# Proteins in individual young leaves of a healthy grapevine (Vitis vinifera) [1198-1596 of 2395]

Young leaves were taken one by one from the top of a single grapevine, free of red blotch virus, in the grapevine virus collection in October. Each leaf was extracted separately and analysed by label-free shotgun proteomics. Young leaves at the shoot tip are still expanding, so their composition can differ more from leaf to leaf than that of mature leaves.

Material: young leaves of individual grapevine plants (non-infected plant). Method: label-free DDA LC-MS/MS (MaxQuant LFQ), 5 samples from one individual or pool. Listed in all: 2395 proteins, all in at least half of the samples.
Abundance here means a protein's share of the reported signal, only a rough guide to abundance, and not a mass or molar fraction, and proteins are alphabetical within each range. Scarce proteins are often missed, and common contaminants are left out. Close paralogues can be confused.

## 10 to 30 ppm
gene	accession	description
A2SXS2	A2SXS2	Uricase
ANS	P51093	Leucoanthocyanidin dioxygenase
CHIT1B	P51613	Basic endochitinase
CHS2	Q8W3P5	Chalcone synthase
CTr8	E9LK45	Copper transporter
CysP	F6I1A2	Cysteine protease RD19A
EIF6	A5BR49	Eukaryotic translation initiation factor 6
F6HLL9	F6HLL9	glucan endo-1,3-beta-D-glucosidase
GATB	F6H8T8	Glutamyl-tRNA(Gln) amidotransferase subunit B, chloroplastic/mitochondrial
gdhB	Q1HDV6	Glutamate dehydrogenase
ifrl6	Q3KN67	Isoflavone reductase-like protein 6
ltm1	D7TBI1	dolichyl-diphosphooligosaccharide--protein glycotransferase
ndhI	Q0ZIW4	NAD(P)H-quinone oxidoreductase subunit I, chloroplastic
PDS1	D7TZI5	Uncharacterized protein
Pi2	F6H8P9	Putative inorganic phosphate transporter 1-7
PMT5	E3VWW4	Polyol transporter 1
pr10.7	F6H6V1	Bet v I/Major latex protein domain-containing protein
rpl16	Q0ZIY1	Large ribosomal subunit protein uL16c
SIP1	B9UD35	Seed imbibition protein 1
TIC214	Q0ZIW0	Protein TIC 214
VGT1	D7T7Q9	Major facilitator superfamily (MFS) profile domain-containing protein
VITISV_000937	A5ACP4	Uncharacterized protein
VITISV_001444	A5AVL8	Late embryogenesis abundant protein LEA-2 subgroup domain-containing protein
VITISV_002672	A5C138	Phospho-2-dehydro-3-deoxyheptonate aldolase
VITISV_002784	A5B4X2	Enoyl reductase (ER) domain-containing protein
VITISV_003070	A5CAJ7	Uridine 5'-monophosphate synthase
VITISV_004873	A5BR81	Polyadenylate-binding protein
VITISV_005100	A5AQD5	PDZ domain-containing protein
VITISV_005967	A5AMI4	Methyltransferase type 11 domain-containing protein
VITISV_006813	A5B483	Clp R domain-containing protein
VITISV_010789	A5C1X2	Rhodanese domain-containing protein
VITISV_012454	A5BWJ3	Dihydrodipicolinate reductase-like protein CRR1, chloroplastic
VITISV_012500	A5B5W6	1,2-dihydroxy-3-keto-5-methylthiopentene dioxygenase
VITISV_012725	A5ARA5	RNA-polymerase II-associated protein 3-like C-terminal domain-containing protein
VITISV_013807	A5BU43	MI domain-containing protein
VITISV_014803	A5BD53	Indeterminate(ID)-domain 5
VITISV_016426	A5BNC5	Acetylornithine deacetylase
VITISV_016566	A5C820	NADH:ubiquinone reductase (non-electrogenic)
VITISV_016640	A5C376	Uncharacterized protein
VITISV_016717	A5B456	Rubredoxin-like domain-containing protein
VITISV_018854	A5BVI0	Prohibitin
VITISV_021049	A5AX56	Fungal lipase-like domain-containing protein
VITISV_021053	A5C9X5	Band 7 domain-containing protein
VITISV_022298	A5AZZ3	Glycosyltransferase
VITISV_026424	A5BBL8	PsbP C-terminal domain-containing protein
VITISV_028784	A5B8U6	non-specific serine/threonine protein kinase
VITISV_030413	A5BL03	Carotene epsilon-monooxygenase
VITISV_031706	A5CAU2	C2 domain-containing protein
VITISV_033219	A5B0Z2	40S ribosomal protein S21
VITISV_033269	A5ANC6	Uncharacterized protein
VITISV_034450	A5AXY1	Asparagine synthetase [glutamine-hydrolyzing]
VITISV_034639	A5C4X8	P-type Ca(2+) transporter
VITISV_036125	A5AJN1	Mce/MlaD domain-containing protein
VITISV_036609	A5B9P5	Dienelactone hydrolase domain-containing protein
VITISV_038571	A5AG47	NAP1-related protein 2
VITISV_039450	A5BW05	UspA domain-containing protein
VITISV_039730	A5C8J3	Transcription factor CBF/NF-Y/archaeal histone domain-containing protein
VITISV_040069	A5BTV1	UDP-glycosyltransferase 83A1
VITISV_040668	A5BFG6	Peptidase M16C associated domain-containing protein
VITISV_043237	A5AZU5	Peptidase A1 domain-containing protein
VITISV_043311	A5CBT6	MIF4G domain-containing protein
VITISV_043788	A5AK38	Splicing factor 3B subunit 3
VITISV_044164	A5B3M9	Chlorophyllase
VIT_00s0174g00190	F6I1X5	Large ribosomal subunit protein uL18 C-terminal eukaryotes domain-containing protein
VIT_00s0204g00170	F6I793	Light-harvesting complex-like protein 3 isotype 2, chloroplastic
VIT_00s0220g00130	A5AHT6	Enoyl reductase (ER) domain-containing protein
VIT_00s0225g00050	F6H7X6	Protein DETOXIFICATION
VIT_00s0283g00030	F6HWL2	Calnexin-like 1
VIT_00s0304g00070	D7UE33	PLAT domain-containing protein
VIT_00s0337g00060	D7UDV1	40S ribosomal protein S8
VIT_00s0499g00030	F6GZC7	Acyl-[acyl-carrier-protein] desaturase
VIT_00s0510g00010	D7T5Q2	UspA domain-containing protein
VIT_00s0533g00020	D7TG98	FAD-binding domain-containing protein
VIT_00s0612g00020	E0CNP5	Mitochondrial pyruvate carrier
VIT_00s1372g00020	D7SZ58	GTP-binding protein YPTM2
VIT_00s1569g00010	F6GZH5	Uncharacterized protein
VIT_00s2377g00010	F6H8E9	Uncharacterized protein
VIT_00s2851g00010	F6HDA9	STI1 domain-containing protein
VIT_01s0010g00920	F6HGG3	Uncharacterized protein
VIT_01s0010g01200	F6HGH6	Delta(24)-sterol reductase
VIT_01s0010g02460	F6HG44	Glyceraldehyde-3-phosphate dehydrogenase
VIT_01s0010g03600	F6HGA5	REF/SRPP-like protein
VIT_01s0011g00560	A5B3K2	Plasma membrane-associated cation-binding protein 1
VIT_01s0011g00680	A5BGC5	40S ribosomal protein S19-3
VIT_01s0011g01820	F6HFS7	KOW domain-containing protein
VIT_01s0011g02180	F6HF46	RRM domain-containing protein
VIT_01s0011g03200	D7T981	GDT1 family protein
VIT_01s0011g04910	F6HFI0	Carboxypeptidase
VIT_01s0011g05210	D7T8Q7	phosphoglucomutase (alpha-D-glucose-1,6-bisphosphate-dependent)
VIT_01s0011g06540	D7T8E1	Transmembrane 9 superfamily member
VIT_01s0026g00610	F6HPK8	NLR family CARD domain-containing protein 3
VIT_01s0026g01630	D7TNE6	2-oxoadipate dioxygenase/decarboxylase
VIT_01s0026g01930	F6HPE4	YdbS-like PH domain-containing protein
VIT_01s0026g02680	D7TN65	Photosynthetic NDH subunit of lumenal location 2, chloroplastic
VIT_01s0127g00270	D7TDJ2	Signal recognition particle receptor subunit beta
VIT_01s0127g00440	F6HHV7	ADP-ribosylation factor
VIT_01s0137g00420	D7SME1	Proteasome subunit beta type
VIT_01s0150g00200	D7TFJ5	Peptidylprolyl isomerase
VIT_01s0150g00400	D7TFL3	Calnexin-like 1
VIT_02s0012g00580	F6HTC6	Methyltransferase
VIT_02s0012g01170	F6HTA0	Pyruvate kinase
VIT_02s0012g02160	D7TTQ8	Glycerol-3-phosphate acyltransferase, chloroplastic
VIT_02s0025g00100	D7TV41	Beta-adaptin-like protein
VIT_02s0025g00280	F6HUM9	Histidine kinase/HSP90-like ATPase domain-containing protein
VIT_02s0025g02150	D7TVM2	Glutamine-dependent NAD(+) synthetase
VIT_02s0025g02550	D7TVR0	AB hydrolase-1 domain-containing protein
VIT_02s0025g03210	D7TVW8	Transmembrane protein 120-like
VIT_02s0025g03480	F6HUC5	Kinesin-like protein KIN-14J
VIT_02s0025g03540	F6HUC8	Tubulin beta chain
VIT_02s0025g03680	F6HUD5	Tubulin beta chain
VIT_02s0025g04050	F6HUF2	UBX domain-containing protein
VIT_02s0025g04560	F6HUI4	Amine oxidase
VIT_02s0087g00770	D7TFC0	ABC transporter E family member 2
VIT_02s0154g00100	D7TN13	transaldolase
VIT_03s0017g01350	D7TUA2	40S ribosomal protein S6
VIT_03s0017g02360	D7TUH7	ABC1-like kinase
VIT_03s0038g00290	D7U5K0	V-type proton ATPase subunit a
VIT_03s0038g00380	F6I198	D-ribulose kinase
VIT_03s0038g00800	D7U5G1	NADP-dependent oxidoreductase domain-containing protein
VIT_03s0038g01380	D7U5C7	EF-hand domain-containing protein
VIT_03s0038g01930	A5BQN6	Peptidyl-prolyl cis-trans isomerase
VIT_03s0038g02130	F6I111	Uncharacterized protein
VIT_03s0038g02590	F6I0Z2	PCI domain-containing protein
VIT_03s0038g04080	D7U4Q0	Glutamate--tRNA ligase, chloroplastic/mitochondrial
VIT_03s0038g04270	D7U4N2	STI1/HOP DP domain-containing protein
VIT_03s0038g04350	D7U4M5	Uncharacterized protein
VIT_03s0063g00010	F6HQ84	Leucine-rich repeat extensin-like protein 3
VIT_03s0063g02300	D7TPZ3	ATP-dependent Clp protease proteolytic subunit
VIT_03s0088g00500	D7T3N6	Aminoacyl-transfer RNA synthetases class-II family profile domain-containing protein
VIT_03s0180g00020	F6I5Z2	Phosphatidylinositol 3,4,5-trisphosphate 3-phosphatase and protein-tyrosine-phosphatase PTEN2A
VIT_04s0008g00810	A5AY31	Mitochondrial ATP synthase subunit G protein
VIT_04s0008g00830	F6H393	NADH:ubiquinone oxidoreductase-like 20kDa subunit domain-containing protein
VIT_04s0008g01690	F6H3R7	Nitrilase/cyanide hydratase and apolipoprotein N-acyltransferase family protein
VIT_04s0008g02250	F6H2U5	3-ketoacyl-CoA synthase
VIT_04s0008g02720	D7SU41	Uncharacterized protein
VIT_04s0008g02840	D7SU51	Putative gamma-glutamylcyclotransferase
VIT_04s0008g02850	D7SU52	Proteasome subunit beta type
VIT_04s0008g06540	A5C3I9	Eukaryotic translation initiation factor 5A
VIT_04s0008g06770	F6H343	MI domain-containing protein
VIT_04s0008g06880	A5BA14	ER membrane protein complex subunit 4
VIT_04s0008g07020	D7SV72	Rieske domain-containing protein
VIT_04s0023g00670	D7SPN8	W2 domain-containing protein
VIT_04s0023g00730	D7SPN2	Peptidase A1 domain-containing protein
VIT_04s0023g00820	D7SPM6	ER membrane protein complex subunit 10
VIT_04s0023g01900	F6GWV7	AAA+ ATPase domain-containing protein
VIT_04s0023g03210	F6GWN8	60S ribosomal protein L8
VIT_04s0023g03620	D7SNX7	26S proteasome non-ATPase regulatory subunit 4 homolog
VIT_04s0043g00380	F6HI12	LOW protein: ammonium transporter 1-like protein
VIT_04s0043g00720	F6HI27	pyruvate dehydrogenase (acetyl-transferring)
VIT_04s0044g01480	F6I0D4	3'(2'),5'-bisphosphate nucleotidase
VIT_05s0020g00880	D7T698	5'-nucleotidase domain-containing protein 4
VIT_05s0020g01980	F6HDI1	Acyl carrier protein
VIT_05s0020g03130	D7T6V4	Phytocyanin domain-containing protein
VIT_05s0020g04600	D7T778	Photosynthetic NDH subunit of subcomplex B 5, chloroplastic
VIT_05s0020g04630	D7T781	RCK N-terminal domain-containing protein
VIT_05s0020g04800	F6HDY7	H15 domain-containing protein
VIT_05s0029g00020	A5BL45	60S ribosomal protein L13a-4
VIT_05s0049g01790	F6HZQ0	Large ribosomal subunit protein uL14
VIT_05s0062g00130	F6I4C2	Protein transport protein SEC23
VIT_05s0062g00430	F6I4E0	Glycosyltransferase
VIT_05s0062g00640	F6I4F4	Glycosyltransferase
VIT_05s0077g00410	D7SYF3	Stress-response A/B barrel domain-containing protein
VIT_05s0077g01560	D7SY76	Bet v I/Major latex protein domain-containing protein
VIT_05s0077g02070	F6H6W6	Large ribosomal subunit protein uL15/eL18 domain-containing protein
VIT_05s0094g00420	F6HAX0	peptidylprolyl isomerase
VIT_05s0094g01110	D7T2J8	ACT domain-containing protein
VIT_05s0094g01480	F6HB41	4-hydroxy-tetrahydrodipicolinate reductase
VIT_05s0094g01490	D7T2N4	6,7-dimethyl-8-ribityllumazine synthase
VIT_05s0102g00480	F6HYS8	RNA helicase
VIT_06s0004g00040	F6GUS0	Transcription factor Pur-alpha 1
VIT_06s0004g00500	F6GUN0	TOG domain-containing protein
VIT_06s0004g00610	F6GUK7	Rieske domain-containing protein
VIT_06s0004g00830	A5AT05	Serine/threonine-protein phosphatase
VIT_06s0004g01470	F6GUA7	Lipoxygenase
VIT_06s0004g01480	F6GUA6	Lipoxygenase
VIT_06s0004g02770	F6GU12	Serine/threonine-protein phosphatase 6 regulatory subunit 3
VIT_06s0004g02840	F6GU07	60S ribosomal protein L12
VIT_06s0004g04060	A5ARE0	Glutelin type-D 1
VIT_06s0004g05890	F6GUV6	Neutral ceramidase
VIT_06s0004g05920	A5B6U5	Proliferating cell nuclear antigen
VIT_06s0004g05960	D7SK38	Maternal effect embryo arrest 59
VIT_06s0004g08180	F6GU78	Eukaryotic translation initiation factor 2 subunit beta
VIT_06s0009g02320	D7T1C6	4-(cytidine 5'-diphospho)-2-C-methyl-D-erythritol kinase
VIT_06s0009g03780	D7T131	NAD(P)-binding domain-containing protein
VIT_06s0061g00010	D7SNG8	Mg-protoporphyrin IX chelatase
VIT_06s0061g00080	D7SNG1	Saccharopine dehydrogenase NADP binding domain-containing protein
VIT_06s0061g00450	F6GW98	4-coumarate--CoA ligase-like 7
VIT_06s0061g00460	D7SND0	Lactoylglutathione lyase
VIT_06s0061g00620	F6GW90	Salutaridine reductase
VIT_06s0080g00030	F6HHH7	NADP-dependent oxidoreductase domain-containing protein
VIT_06s0080g00280	D7TCW3	Probable sodium/metabolite cotransporter BASS4, chloroplastic
VIT_07s0005g00250	F6HZ37	Co-chaperone protein p23
VIT_07s0005g00750	A5C6H7	Sucrose synthase
VIT_07s0005g01220	A5BIW0	DnaJ protein ERDJ3B
VIT_07s0005g01650	D7U2J9	Nodal modulator 1
VIT_07s0005g04760	D7U3A6	Carbohydrate kinase PfkB domain-containing protein
VIT_07s0031g00460	F6H4J6	Nicotinate phosphoribosyltransferase
VIT_07s0031g00820	D7SVZ1	Methionine aminopeptidase
VIT_07s0031g01230	D7SW25	Ribosomal protein eL8/eL30/eS12/Gadd45 domain-containing protein
VIT_07s0031g01640	F6H4A9	ABC transporter F family member 5
VIT_07s0031g01970	F6H4C4	PCI domain-containing protein
VIT_07s0031g03200	D7SWL7	Ferrochelatase
VIT_07s0104g00480	D7TPB4	Uncharacterized protein
VIT_07s0104g01470	D7TP29	Prokaryotic-type class I peptide chain release factors domain-containing protein
VIT_07s0129g00320	F6HSU2	Formamidase
VIT_07s0129g00620	F6HSW1	Metal transporter Nramp3
VIT_07s0130g00350	D7TB41	serine C-palmitoyltransferase
VIT_07s0130g00480	F6HGK6	Protein fatty acid export 2, chloroplastic
VIT_07s0151g00200	F6HWJ0	Enoyl reductase (ER) domain-containing protein
VIT_08s0007g04210	D7TIZ1	TRASH domain-containing protein
VIT_08s0007g05220	D7TIP6	Uncharacterized protein
VIT_08s0007g05550	D7TIL6	Mitochondrial fission 1 protein
VIT_08s0007g05710	F6HLP5	FAD-binding PCMH-type domain-containing protein
VIT_08s0007g06150	F6HLL3	60S ribosomal protein L6
VIT_08s0007g06890	A5C0T5	60S ribosomal protein L21-1
VIT_08s0007g07020	D7TIA0	poly(A)-specific ribonuclease
VIT_08s0007g07200	D7TI83	Homogentisate solanesyltransferase, chloroplastic
VIT_08s0007g07350	F6HLB8	Uncharacterized protein
VIT_08s0007g08490	D7THW7	Insulin-degrading enzyme-like 1, peroxisomal
VIT_08s0032g00440	D7U8L0	t-SNARE coiled-coil homology domain-containing protein
VIT_08s0040g00600	F6HQR1	NAC-A/B domain-containing protein
VIT_08s0040g01400	D7TQQ3	TPM domain-containing protein
VIT_08s0040g02470	D7TQG4	inorganic diphosphatase
VIT_08s0040g02540	F6HQY5	diaminopimelate epimerase
VIT_08s0040g03100	D7TQB0	glutathione transferase
VIT_08s0040g03320	D7TQ89	Arginine biosynthesis bifunctional protein ArgJ, chloroplastic
VIT_08s0056g00500	F6HMT2	Uncharacterized protein
VIT_08s0056g00620	F6HMT9	V-type proton ATPase subunit E
VIT_08s0056g00710	F6HMU5	HIT domain-containing protein
VIT_08s0056g01270	D7TL44	Peptidase M50 domain-containing protein
VIT_08s0056g01640	F6HMP3	Aconitase/3-isopropylmalate dehydratase large subunit alpha/beta/alpha domain-containing protein
VIT_08s0058g00320	F6GXU4	E1 ubiquitin-activating enzyme
VIT_08s0058g01450	D7SQX7	Protein kinase domain-containing protein
VIT_08s0105g00310	D7SY10	Rhodanese domain-containing protein
VIT_08s0105g00430	F6H6T8	Omega-3 fatty acid desaturase, chloroplastic
VIT_08s0105g00490	D7SY25	Glutaredoxin domain-containing protein
VIT_09s0002g00810	D7TZN7	(S)-2-hydroxy-acid oxidase
VIT_09s0002g01040	F6HXV5	Subtilisin-like protease SBT1.4
VIT_09s0002g01450	D7TZU0	NAD(P)-binding domain-containing protein
VIT_09s0002g02150	D7U001	Histone-binding protein RBBP4-like N-terminal domain-containing protein
VIT_09s0002g02200	F6HY18	Protein ROOT HAIR DEFECTIVE 3 homolog
VIT_09s0002g02400	F6HY30	PRA1 family protein
VIT_09s0002g02500	D7U032	Ubiquitin carboxyl-terminal hydrolase
VIT_09s0002g03200	D7U090	Complex III subunit II
VIT_09s0002g03390	F6HY93	Phosphotransferase
VIT_09s0002g04010	D7U0F6	2Fe-2S ferredoxin-type domain-containing protein
VIT_09s0002g04220	D7U0H2	Ras-related protein Rab7
VIT_09s0002g04830	F6HX24	RanBD1 domain-containing protein
VIT_09s0002g05110	F6HX39	Integrase catalytic domain-containing protein
VIT_09s0018g00400	F6HBR1	DUF1995 domain-containing protein
VIT_09s0018g02110	D7T467	O-fucosyltransferase family protein
VIT_09s0054g00930	F6GYL5	7-dehydrocholesterol reductase
VIT_10s0003g00010	F6HM24	S5 DRBM domain-containing protein
VIT_10s0003g00250	F6HM34	Alpha-1,4 glucan phosphorylase
VIT_10s0003g00360	F6HM42	Uncharacterized protein
VIT_10s0003g04360	F6HLW1	DNA damage-binding protein 1
VIT_10s0003g04540	F6HLW9	Cationic amino acid transporter C-terminal domain-containing protein
VIT_10s0003g05630	D7TKQ8	Coatomer subunit epsilon
VIT_10s0042g00800	D7TEW7	26S proteasome non-ATPase regulatory subunit 1 homolog
VIT_10s0042g01220	A5AKA8	protein-synthesizing GTPase
VIT_10s0116g00950	D7SM91	Haloacid dehalogenase-like hydrolase domain-containing protein
VIT_10s0116g01920	F6H7N8	Uncharacterized protein
VIT_11s0016g00830	D7TCD0	Methylthioribose-1-phosphate isomerase
VIT_11s0016g01870	D7TCM2	Acetyltransferase component of pyruvate dehydrogenase complex
VIT_11s0016g02080	D7TB66	Serine aminopeptidase S33 domain-containing protein
VIT_11s0016g02350	D7TB90	Methyltransferase type 11 domain-containing protein
VIT_11s0016g03720	D7TBL7	Aspartate aminotransferase
VIT_11s0037g00740	D7U1F7	Carboxypeptidase
VIT_11s0037g00850	F6HYM4	Uncharacterized protein
VIT_11s0037g00930	F6HYM8	GDP-L-fucose synthase
VIT_11s0052g00030	F6GXK2	K Homology domain-containing protein
VIT_11s0052g00660	D7SQC7	Glucose-6-phosphate 1-epimerase
VIT_11s0052g00880	F6GXH0	NADPH--cytochrome P450 reductase
VIT_11s0052g01380	D7SQ62	Calmodulin-binding protein 60 B
VIT_11s0065g00150	F6H9N8	Starch synthase, chloroplastic/amyloplastic
VIT_11s0118g00670	D7T502	Large ribosomal subunit protein eL14 domain-containing protein
VIT_12s0028g01100	E0CU00	NADP-dependent oxidoreductase domain-containing protein
VIT_12s0028g02660	F6H4X3	Acyl-coenzyme A oxidase
VIT_12s0028g03200	E0CTH7	Aminotransferase class I/classII large domain-containing protein
VIT_12s0034g00130	F6H992	Glycosyltransferase
VIT_12s0034g01140	D7T037	Basic blue protein
VIT_12s0035g01210	D7TGR0	Cytochrome c domain-containing protein
VIT_12s0035g01740	D7TGM4	dynamin GTPase
VIT_12s0035g02110	F6HJY4	Glutathione transferase
VIT_12s0057g00020	F6HHI1	Protein thylakoid formation 1, chloroplastic
VIT_12s0057g00670	F6HHM5	Uncharacterized protein
VIT_12s0057g01250	D7TD93	SET domain-containing protein
VIT_12s0059g02250	D7TEL8	Large ribosomal subunit protein uL6c
VIT_12s0142g00420	F6HRB8	HMA domain-containing protein
VIT_13s0019g00250	F6HN96	Large ribosomal subunit protein uL23 N-terminal domain-containing protein
VIT_13s0019g00320	D7TLZ2	PsbP C-terminal domain-containing protein
VIT_13s0019g00810	D7TLW0	methionine--tRNA ligase
VIT_13s0019g01240	A5BXV1	Actin-1
VIT_13s0019g02350	D7TLM6	Mitochondrial glycoprotein
VIT_13s0019g02360	F6HNT7	Delta-1-pyrroline-5-carboxylate synthase
VIT_13s0019g03620	F6HNK4	PWWP domain-containing protein
VIT_13s0019g03860	A5AY42	ATP synthase subunit d, mitochondrial
VIT_13s0019g04590	F6HNE4	ArsA/GET3 Anion-transporting ATPase-like domain-containing protein
VIT_13s0067g00390	D7T4S2	Peptidase M50 domain-containing protein
VIT_13s0067g01340	D7T4M3	Uncharacterized protein
VIT_13s0067g02950	D7T4C9	Macro domain-containing protein
VIT_13s0067g03210	D7T4A8	ABC1 atypical kinase-like domain-containing protein
VIT_13s0067g03290	F6HC67	Large ribosomal subunit protein uL10c
VIT_13s0067g03300	F6HC66	Leucine aminopeptidase
VIT_13s0067g03470	D7T492	glutathione transferase
VIT_13s0139g00170	F6HVE9	Uridine 5'-monophosphate synthase
VIT_13s0156g00070	F6HPS1	RNA helicase
VIT_13s0175g00050	D7UDS4	SHSP domain-containing protein
VIT_14s0006g03060	F6HSE3	30S ribosomal protein 3, chloroplastic
VIT_14s0030g01520	D7TUP8	Cysteine synthase
VIT_14s0030g01590	F6HTU5	Rubredoxin
VIT_14s0060g01630	F6I4Q7	Eukaryotic translation initiation factor 3 subunit A
VIT_14s0060g01680	D7U9Y9	CTLH domain-containing protein
VIT_14s0060g02410	D7U9T2	ACB domain-containing protein
VIT_14s0066g01900	D7TWV6	Ferredoxin-thioredoxin reductase, catalytic chain
VIT_14s0068g00220	D7SVA4	Eukaryotic translation initiation factor 3 subunit M
VIT_14s0068g01030	F6H425	Cytochrome b-c1 complex subunit Rieske, mitochondrial
VIT_14s0068g01280	D7SVJ2	V-type proton ATPase subunit C
VIT_14s0068g01370	F6H446	Translocon-associated protein subunit beta
VIT_14s0068g02030	D7SVQ2	Mitochondrial import receptor subunit TOM20
VIT_14s0068g02160	F6H3Y8	30S ribosomal protein S21, chloroplastic
VIT_14s0081g00710	F6HVH7	Rubisco accumulation factor 1.2, chloroplastic
VIT_14s0083g00070	D7SMQ6	Thylakoid membrane protein slr0575
VIT_14s0083g01010	D7SMN4	DSBA-like thioredoxin domain-containing protein
VIT_14s0108g00080	A5ACR7	V-type proton ATPase subunit
VIT_14s0108g00580	F6H5S5	PDZ domain-containing protein
VIT_14s0108g01040	D7SXE3	K Homology domain-containing protein
VIT_14s0128g00320	D7U1Z1	Amidase domain-containing protein
VIT_14s0128g00400	D7U1Z9	Mitochondrial Rho GTPase
VIT_14s0171g00490	D7UBH2	Glucose-6-phosphate 1-dehydrogenase
VIT_15s0021g00530	D7SM50	Protein TRIGALACTOSYLDIACYLGLYCEROL 4, chloroplastic
VIT_15s0021g01370	F6GVB4	Uncharacterized protein
VIT_15s0021g01420	D7SLZ5	Hyaluronan/mRNA-binding protein domain-containing protein
VIT_15s0021g01760	D7SLX0	Palmitoyl-protein thioesterase 1
VIT_15s0046g02010	A5AD40	Mitogen-activated protein kinase
VIT_15s0046g03590	D7UC32	Short-chain dehydrogenase/reductase
VIT_15s0046g03700	D7UC23	RmlD-like substrate binding domain-containing protein
VIT_15s0048g01750	F6I327	Fasciclin-like arabinogalactan protein 10
VIT_15s0048g02580	D7U830	Pyruvate dehydrogenase E1 component subunit alpha
VIT_16s0039g01410	F6HEC5	Methyltransferase type 11 domain-containing protein
VIT_16s0050g00610	E0CV06	60S ribosomal protein L36
VIT_16s0050g00710	F6H6L2	DUF7733 domain-containing protein
VIT_16s0050g00870	F6H6F0	C2 domain-containing protein
VIT_16s0050g01490	E0CUS6	Uncharacterized protein
VIT_16s0098g00290	E0CVI4	glutamate synthase (NADH)
VIT_16s0098g00940	F6H768	Sigma 54 modulation/S30EA ribosomal protein C-terminal domain-containing protein
VIT_16s0100g00370	F6HP70	valine--tRNA ligase
VIT_16s0100g01210	D7TMR6	SIS domain-containing protein
VIT_17s0000g00280	F6GT42	Uncharacterized protein
VIT_17s0000g00290	D7SH72	Alpha-mannosidase
VIT_17s0000g01200	D7SH03	CBS domain-containing protein CBSCBSPB1
VIT_17s0000g01740	D7SGV2	Putative aspartyl aminopeptidase
VIT_17s0000g02520	D7SJ96	Uncharacterized protein
VIT_17s0000g02910	D7SJ64	Microbial collagenase
VIT_17s0000g03820	F6GTK2	Uncharacterized protein
VIT_17s0000g04010	D7SIW5	Actin-related protein 4
VIT_17s0000g04910	D7SIN7	beta-aspartyl-peptidase
VIT_17s0000g06180	F6GT81	AB hydrolase-1 domain-containing protein
VIT_17s0000g07450	D7SHZ8	glycerophosphodiester phosphodiesterase
VIT_17s0000g07650	D7SHY3	aminobutyraldehyde dehydrogenase
VIT_17s0000g08520	F6GSM7	Pantothenate kinase 2
VIT_17s0000g08840	D7SHN0	Trans-2-enoyl-CoA reductase, mitochondrial
VIT_17s0000g09870	F6GTM6	MI domain-containing protein
VIT_17s0053g00680	F6HVU3	Protein argonaute 1
VIT_18s0001g00090	F6H0B1	Uncharacterized protein
VIT_18s0001g00470	E0CQT6	L-ascorbate oxidase-like
VIT_18s0001g03300	E0CR92	Aminotransferase class I/classII large domain-containing protein
VIT_18s0001g03850	E0CRC2	30S ribosomal protein S13, chloroplastic
VIT_18s0001g06520	E0CRQ1	isoamylase
VIT_18s0001g07810	F6H151	HECT-type E3 ubiquitin transferase
VIT_18s0001g08260	E0CNV3	Xylulose kinase
VIT_18s0001g08630	E0CNY5	DUF3054 domain-containing protein
VIT_18s0001g09570	E0CPN2	NADP-dependent oxidoreductase domain-containing protein
VIT_18s0001g10590	F6GZZ6	Protein TIC 22, chloroplastic
VIT_18s0001g10800	F6H008	Alpha/beta hydrolase fold-3 domain-containing protein
VIT_18s0001g11150	F6H1E1	Peptidase S9 prolyl oligopeptidase catalytic domain-containing protein
VIT_18s0001g11470	F6H1F7	Cytochrome P450 82A3
VIT_18s0001g11630	F6H025	Allene oxide synthase 1, chloroplastic
VIT_18s0001g11750	A5BPF9	Small ribosomal subunit protein uS9c
VIT_18s0001g12850	E0CQG2	50S ribosomal protein L31
VIT_18s0001g13920	F6H070	Methyltransferase type 11 domain-containing protein
VIT_18s0041g00730	F6I3Y5	eRF1/Pelota-like N-terminal domain-containing protein
VIT_18s0122g00010	D7UDJ6	Peroxisomal nicotinamide adenine dinucleotide carrier
VIT_18s0122g00620	D7UDF7	NAD-dependent epimerase/dehydratase domain-containing protein
VIT_18s0166g00300	F6HW95	Histidinol dehydrogenase, chloroplastic
VIT_19s0014g00550	F6H1U2	TOM1-like protein 1
VIT_19s0014g00980	F6H1W5	folate gamma-glutamyl hydrolase
VIT_19s0014g01420	F6H2P0	14-3-3 domain-containing protein
VIT_19s0014g01550	F6H1X2	MORF/ORRM1/DAG-like MORF domain-containing protein
VIT_19s0014g01570	A5ADJ5	RRM domain-containing protein
VIT_19s0014g01710	E0CSC2	EF-hand domain-containing protein
VIT_19s0014g03350	F6H280	Peptidyl-prolyl cis-trans isomerase CYP38-like PsbQ-like domain-containing protein
VIT_19s0014g03920	F6H2F7	Ubiquitinyl hydrolase 1
VIT_19s0015g01400	D7UAQ7	DNA damage-inducible protein 1
VIT_19s0015g01690	F6I4W6	Fe-S metabolism associated domain-containing protein
VIT_19s0085g00820	F6H9U0	Inosine-5-monophosphate dehydrogenase
VIT_19s0090g00810	F6HEQ3	Glutamine amidotransferase domain-containing protein
VIT_19s0090g01820	F6HER9	DUF21 domain-containing protein, chloroplastic
VIT_19s0177g00340	D7T0C7	Protein LHCP TRANSLOCATION DEFECT